## CBR1, NADH-cytochrome b5 reductase 1 in Candida albicans

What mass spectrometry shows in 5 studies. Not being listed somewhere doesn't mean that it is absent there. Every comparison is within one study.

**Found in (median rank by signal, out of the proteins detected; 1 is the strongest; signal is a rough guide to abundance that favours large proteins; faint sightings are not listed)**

bone marrow-derived macrophages (Mus musculus with Candida albicans)	#1400 of 9300 (1 study)
cultured cells	#980 of 3600 (3 studies, 770 to 1400)

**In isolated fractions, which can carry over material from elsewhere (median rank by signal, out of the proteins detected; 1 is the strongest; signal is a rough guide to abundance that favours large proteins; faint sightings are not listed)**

cultured cells, mitochondria	#390 of 2000 (1 study)

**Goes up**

Lee medium vs YNB minimal medium, in Candida albicans SC5314 cells: 2.4x (n=4)
Spider medium vs YNB minimal medium, in Candida albicans SC5314 cells: 2x (n=4)